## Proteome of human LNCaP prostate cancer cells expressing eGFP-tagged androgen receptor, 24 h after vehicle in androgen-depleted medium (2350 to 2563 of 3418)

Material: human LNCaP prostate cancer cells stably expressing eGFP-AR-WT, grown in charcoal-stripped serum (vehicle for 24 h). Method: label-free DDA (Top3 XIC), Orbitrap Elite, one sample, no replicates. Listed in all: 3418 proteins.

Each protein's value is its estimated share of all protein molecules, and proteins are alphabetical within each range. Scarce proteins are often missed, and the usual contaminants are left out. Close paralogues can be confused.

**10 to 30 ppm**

| gene | protein name |
| --- | --- |
| ACTR1B | Beta-centractin |
| ADAM15 | Disintegrin and metalloproteinase domain-containing protein 15 |
| AKAP8 | A-kinase anchor protein 8 |
| ALG8 | Dolichyl pyrophosphate Glc1Man9GlcNAc2 alpha-1,3-glucosyltransferase |
| ARFGEF1 | Brefeldin A-inhibited guanine nucleotide-exchange protein 1 |
| ARK2N | Protein ARK2N |
| ATP5MF | ATP synthase F(0) complex subunit f, mitochondrial |
| ATP6AP2 | Renin receptor |
| ATP6V1E2 | V-type proton ATPase subunit E 2 |
| AVL9 | Late secretory pathway protein AVL9 homolog |
| BCAS2 | Pre-mRNA-splicing factor SPF27 |
| BIN1 | Myc box-dependent-interacting protein 1 |
| BNIP3L | BCL2/adenovirus E1B 19 kDa protein-interacting protein 3-like |
| BRIX1 | Ribosome biogenesis protein BRX1 homolog |
| BUD31 | Protein BUD31 homolog |
| C11orf68 | UPF0696 protein C11orf68 |
| CAMK2G | Calcium/calmodulin-dependent protein kinase type II subunit gamma |
| CASP3 | Caspase-3 |
| CBX8 | Chromobox protein homolog 8 |
| CCS | Copper chaperone for superoxide dismutase |
| CHMP2A | Charged multivesicular body protein 2a |
| CIB1 | Calcium and integrin-binding protein 1 |
| CLPTM1L | Lipid scramblase CLPTM1L |
| CLYBL | Citramalyl-CoA lyase, mitochondrial |
| COG2 | Conserved oligomeric Golgi complex subunit 2 |
| COQ9 | Ubiquinone biosynthesis protein COQ9, mitochondrial |
| COTL1 | Coactosin-like protein |
| COX6C | Cytochrome c oxidase subunit 6C |
| CPSF1 | Cleavage and polyadenylation specificity factor subunit 1 |
| CRYZL1 | Quinone oxidoreductase-like protein 1 |
| CTR9 | RNA polymerase-associated protein CTR9 homolog |
| CUX1 | Protein CASP |
| DBR1 | Lariat debranching enzyme |
| DCAF13 | DDB1- and CUL4-associated factor 13 |
| DCK | Deoxycytidine kinase |
| DCTN4 | Dynactin subunit 4 |
| DCUN1D1 | DCN1-like protein 1 |
| DDX47 | Probable ATP-dependent RNA helicase DDX47 |
| DDX49 | Probable ATP-dependent RNA helicase DDX49 |
| DHX29 | ATP-dependent RNA helicase DHX29 |
| DNAJB12 | DnaJ homolog subfamily B member 12 |
| DNAJB2 | DnaJ homolog subfamily B member 2 |
| DNAJC1 | DnaJ homolog subfamily C member 1 |
| DUSP23 | Dual specificity protein phosphatase 23 |
| EHMT1 | Histone-lysine N-methyltransferase EHMT1 |
| EIF4EBP2 | Eukaryotic translation initiation factor 4E-binding protein 2 |
| ELMOD2 | ELMO domain-containing protein 2 |
| EPB41 | Protein 4.1 |
| EPS8L2 | Epidermal growth factor receptor kinase substrate 8-like protein 2 |
| EXD2 | Exonuclease 3'-5' domain-containing protein 2 |
| EXOSC1 | Exosome complex component CSL4 |
| FAM136A | Protein FAM136A |
| FUCA1 | Tissue alpha-L-fucosidase |
| FXN | Frataxin, mitochondrial |
| FYCO1 | FYVE and coiled-coil domain-containing protein 1 |
| GALE | UDP-glucose 4-epimerase |
| GET4 | Golgi to ER traffic protein 4 homolog |
| GLRX5 | Glutaredoxin-related protein 5, mitochondrial |
| GMDS | GDP-mannose 4,6 dehydratase |
| GNAI3 | Guanine nucleotide-binding protein G(i) subunit alpha-3 |
| GOLGA1 | Golgin subfamily A member 1 |
| GPT2 | Alanine aminotransferase 2 |
| GTPBP10 | GTP-binding protein 10 |
| GYG1 | Glycogenin-1 |
| HIKESHI | Protein Hikeshi |
| HNRNPLL | Heterogeneous nuclear ribonucleoprotein L-like |
| IGSF8 | Immunoglobulin superfamily member 8 |
| ILKAP | Integrin-linked kinase-associated serine/threonine phosphatase 2C |
| IMPDH1 | Inosine-5'-monophosphate dehydrogenase 1 |
| IPO11 | Importin-11 |
| ITPK1 | Inositol-tetrakisphosphate 1-kinase |
| ITPR1 | Inositol 1,4,5-trisphosphate-gated calcium channel ITPR1 |
| KIAA0319L | Dyslexia-associated protein KIAA0319-like protein |
| KIAA1217 | Sickle tail protein homolog |
| KIF1A | Kinesin-like protein KIF1A |
| KIF2A | Kinesin-like protein KIF2A |
| KYAT3 | Kynurenine--oxoglutarate transaminase 3 |
| LGMN | Legumain |
| LNPK | Endoplasmic reticulum junction formation protein lunapark |
| LSM12 | Protein LSM12 |
| LYPLA2 | Acyl-protein thioesterase 2 |
| MACF1 | Microtubule-actin cross-linking factor 1, isoforms 1/2/3/4/5 |
| MAP1A | Microtubule-associated protein 1A |
| MAP2K3 | Dual specificity mitogen-activated protein kinase kinase 3 |
| MAP2K4 | Dual specificity mitogen-activated protein kinase kinase 4 |
| MB | Myoglobin |
| MCAT | Malonyl-CoA-acyl carrier protein transacylase, mitochondrial |
| MCCC1 | Methylcrotonoyl-CoA carboxylase subunit alpha, mitochondrial |
| METAP1 | Methionine aminopeptidase 1 |
| MFAP1 | Microfibrillar-associated protein 1 |
| MKI67 | Proliferation marker protein Ki-67 |
| MOGS | Mannosyl-oligosaccharide glucosidase |
| MPHOSPH10 | U3 small nucleolar ribonucleoprotein protein MPP10 |
| MRPL18 | Large ribosomal subunit protein uL18m |
| MRPL42 | Large ribosomal subunit protein mL42 |
| MRPS17 | Small ribosomal subunit protein uS17m |
| MSI2 | RNA-binding protein Musashi homolog 2 |
| MSRB2 | Methionine-R-sulfoxide reductase B2, mitochondrial |
| MTX1 | Metaxin-1 |
| MYCBP2 | E3 ubiquitin-protein ligase MYCBP2 |
| MYO1D | Unconventional myosin-Id |
| NAGK | N-acetyl-D-glucosamine kinase |
| NDRG2 | Protein NDRG2 |
| NDUFA3 | NADH dehydrogenase [ubiquinone] 1 alpha subcomplex subunit 3 |
| NDUFA7 | NADH dehydrogenase [ubiquinone] 1 alpha subcomplex subunit 7 |
| NFIA | Nuclear factor 1 A-type |
| NFIC | Nuclear factor 1 C-type |
| NFU1 | NFU1 iron-sulfur cluster scaffold homolog, mitochondrial |
| NFXL1 | NF-X1-type zinc finger protein NFXL1 |
| NIT1 | Deaminated glutathione amidase |
| NOL9 | Polynucleotide 5'-hydroxyl-kinase NOL9 |
| NOP14 | Nucleolar protein 14 |
| NTMT1 | N-terminal Xaa-Pro-Lys N-methyltransferase 1 |
| NUBP1 | Cytosolic Fe-S cluster assembly factor NUBP1 |
| NXT1 | NTF2-related export protein 1 |
| P3H1 | Prolyl 3-hydroxylase 1 |
| PAM16 | Mitochondrial import inner membrane translocase subunit TIM16 |
| PBK | Lymphokine-activated killer T-cell-originated protein kinase |
| PCYT1A | Choline-phosphate cytidylyltransferase A |
| PEX14 | Peroxisomal membrane protein PEX14 |
| PFDN6 | Prefoldin subunit 6 |
| PGLS | 6-phosphogluconolactonase |
| PIGK | GPI-anchor transamidase |
| PNPLA2 | Patatin-like phospholipase domain-containing protein 2 |
| POLR1D | DNA-directed RNA polymerases I and III subunit RPAC2 |
| PPIE | Peptidyl-prolyl cis-trans isomerase E |
| PPP5C | Serine/threonine-protein phosphatase 5 |
| PRCP | Lysosomal Pro-X carboxypeptidase |
| PRPS2 | Ribose-phosphate pyrophosphokinase 2 |
| PSMF1 | Proteasome inhibitor PI31 subunit |
| PTPMT1 | Phosphatidylglycerophosphatase and protein-tyrosine phosphatase 1 |
| PUM3 | Pumilio homolog 3 |
| PXN | Paxillin |
| QTRT1 | Queuine tRNA-ribosyltransferase catalytic subunit 1 |
| RAB25 | Ras-related protein Rab-25 |
| RAB3A | Ras-related protein Rab-3A |
| RAB4A | Ras-related protein Rab-4A |
| RAB9A | Ras-related protein Rab-9A |
| RABGGTA | Geranylgeranyl transferase type-2 subunit alpha |
| RANBP6 | Ran-binding protein 6 |
| RBBP6 | E3 ubiquitin-protein ligase RBBP6 |
| RBM42 | RNA-binding protein 42 |
| RDH14 | Retinol dehydrogenase 14 |
| RER1 | Protein RER1 |
| RETSAT | All-trans-retinol 13,14-reductase |
| RFC3 | Replication factor C subunit 3 |
| RNASET2 | Ribonuclease T2 |
| RNF7 | RING-box protein 2 |
| RP2 | Protein XRP2 |
| RPF2 | Ribosome production factor 2 homolog |
| RPL36AL | Ribosomal protein eL42-like |
| RSL24D1 | Probable ribosome biogenesis protein RLP24 |
| RUSF1 | RUS family member 1 |
| S100A11 | Protein S100-A11 |
| SAFB2 | Scaffold attachment factor B2 |
| SAMHD1 | Deoxynucleoside triphosphate triphosphohydrolase SAMHD1 |
| SAR1B | Small COPII coat GTPase SAR1B |
| SDE2 | Splicing regulator SDE2 |
| SERINC1 | Serine incorporator 1 |
| SFXN4 | Sideroflexin-4 |
| SI | Sucrase-isomaltase, intestinal |
| SIRT2 | NAD-dependent protein deacetylase sirtuin-2 |
| SIRT5 | NAD-dependent protein deacylase sirtuin-5, mitochondrial |
| SLC35A4 | SLC35A4 upstream open reading frame protein |
| SLC35F6 | Solute carrier family 35 member F6 |
| SLC44A1 | Choline transporter-like protein 1 |
| SLC9A1 | Sodium/hydrogen exchanger 1 |
| SMAD5 | Mothers against decapentaplegic homolog 5 |
| SPAG9 | C-Jun-amino-terminal kinase-interacting protein 4 |
| SREK1 | Splicing regulatory glutamine/lysine-rich protein 1 |
| SRPK1 | SRSF protein kinase 1 |
| SRPK2 | SRSF protein kinase 2 |
| SRSF8 | Serine/arginine-rich splicing factor 8 |
| STAT1 | Signal transducer and activator of transcription 1-alpha/beta |
| STAU2 | Double-stranded RNA-binding protein Staufen homolog 2 |
| STRN3 | Striatin-3 |
| STT3B | Dolichyl-diphosphooligosaccharide--protein glycosyltransferase subunit STT3B |
| STX5 | Syntaxin-5 |
| STX6 | Syntaxin-6 |
| STXBP2 | Syntaxin-binding protein 2 |
| SUPT6H | Transcription elongation factor SPT6 |
| SURF6 | Surfeit locus protein 6 |
| TARS3 | Threonine--tRNA ligase 2, cytoplasmic |
| TCEAL4 | Transcription elongation factor A protein-like 4 |
| TERF2IP | Telomeric repeat-binding factor 2-interacting protein 1 |
| TEX10 | Testis-expressed protein 10 |
| THTPA | Thiamine-triphosphatase |
| TIGAR | Fructose-2,6-bisphosphatase TIGAR |
| TMA16 | Translation machinery-associated protein 16 |
| TMEM106B | Transmembrane protein 106B |
| TMEM245 | Transmembrane protein 245 |
| TMEM263 | Transmembrane protein 263 |
| TNPO2 | Transportin-2 |
| TOLLIP | Toll-interacting protein |
| TPD52L1 | Tumor protein D53 |
| TPP1 | Tripeptidyl-peptidase 1 |
| TRABD | TraB domain-containing protein |
| TSR1 | Pre-rRNA-processing protein TSR1 homolog |
| UBXN6 | UBX domain-containing protein 6 |
| UBXN7 | UBX domain-containing protein 7 |
| UMPS | Uridine 5'-monophosphate synthase |
| UTP18 | U3 small nucleolar RNA-associated protein 18 homolog |
| VAMP3 | Vesicle-associated membrane protein 3 |
| VPS13A | Intermembrane lipid transfer protein VPS13A |
| VPS4A | Vacuolar protein sorting-associated protein 4A |
| VRK1 | Serine/threonine-protein kinase VRK1 |
| WARS2 | Tryptophan--tRNA ligase, mitochondrial |
| WASHC2C | WASH complex subunit 2C |
| WDR3 | WD repeat-containing protein 3 |
| WDR46 | WD repeat-containing protein 46 |
| YAP1 | Transcriptional coactivator YAP1 |
| YIPF3 | Protein YIPF3 |
| YTHDC1 | YTH domain-containing protein 1 |
| Z00001 | GFP in silico translation |